**DNA-directed RNA polymerase II subunit RPB9 (rpb9), Schizosaccharomyces pombe [O74635]**

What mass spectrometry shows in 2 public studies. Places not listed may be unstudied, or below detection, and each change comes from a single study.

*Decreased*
  phosphate-free medium for 24 h vs before starvation [Schizosaccharomyces pombe whole-cell lysates]: 1.6×

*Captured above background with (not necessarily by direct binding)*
  GFP-CENP-A (Cnp1) pull-down vs untagged control [anti-GFP pull-downs of MNase-solubilized chromatin from fission yeast cells]: 6.5× (n=4)
  Hap2-GFP pull-down vs untagged control [anti-GFP pull-downs from fission yeast cells]: quantified only in Hap2-GFP bait (n=3)